## Glycerophospholipid species in blood plasma of adults with normal liver histology

Blood plasma was collected during routine surgery from adult patients whose liver biopsy showed normal histology. These patients serve as the reference group in a study of nonalcoholic fatty liver disease. Glycerophospholipids, including phosphatidylcholines, phosphatidylethanolamines and their plasmalogen forms, phosphatidylinositols, phosphatidic acid and lysophospholipids, were measured by targeted LC-MS.

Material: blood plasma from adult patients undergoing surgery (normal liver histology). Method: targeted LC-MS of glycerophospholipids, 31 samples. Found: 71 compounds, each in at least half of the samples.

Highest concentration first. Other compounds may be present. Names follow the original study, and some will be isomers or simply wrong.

name	seen_in
PC 36:4	31/31
PC 38:4	31/31
PC 36:2	31/31
PC 34:2	31/31
PC 36:3	31/31
PC 38:3	31/31
PC 38:5	31/31
PC 34:1	31/31
PC 38:6	31/31
PC 40:6	29/31
PC 36:1	31/31
PC 40:5	29/31
PC 34:3	31/31
PC O-36:1	30/31
PC O-38:5	31/31
PC 32:1	31/31
PC O-36:2	28/31
PC O-36:0	31/31
LPC 16:0	31/31
PC O-36:4	31/31
PC 38:2	29/31
PC 32:0	31/31
LPC 18:2	30/31
PE 38:4	31/31
LPC 20:4	29/31
PI 38:4	31/31
LPC 18:0	30/31
LPC 18:1	29/31
PC O-42:5	27/31
PE 38:6	31/31
PE P-38:4	31/31
PE 38:5	31/31
PE 36:4	31/31
PI 36:2	31/31
PE P-38:5	31/31
PE 36:2	31/31
PE 40:6	31/31
LPE 20:4	31/31
PA 36:2	29/31
PI 38:3	31/31
LPE 18:2	31/31
PE 34:2	31/31
PI 34:2	31/31
PE P-40:6	31/31
LPI 20:4	31/31
PE 36:3	31/31
LPE 22:6	31/31
PI 36:4	31/31
PE P-40:5	31/31
PE P-36:4	31/31
PI 34:1	31/31
PE 40:5	31/31
PE P-40:4	31/31
PI 36:3	31/31
PI 38:5	31/31
PI 36:1	31/31
LPI 18:0	31/31
PE 34:1	31/31
LPE 18:1	31/31
LPE 18:0	31/31
LPE 16:0	31/31
PE 36:1	31/31
PE P-36:3	31/31
PE P-36:2	31/31
LPE 22:5	31/31
PI 40:6	31/31
PI 40:5	31/31
PI 32:1	31/31
PE P-36:1	31/31
LPE 22:4	31/31
PI 40:4	31/31

Phosphatidylcholines dominate, led by species with linoleate and arachidonate-containing compositions (36:4, 38:4, 36:2, 34:2), as expected for lipoprotein surfaces. Phosphatidylethanolamines, phosphatidylinositols and lysophospholipids each make up a much smaller share.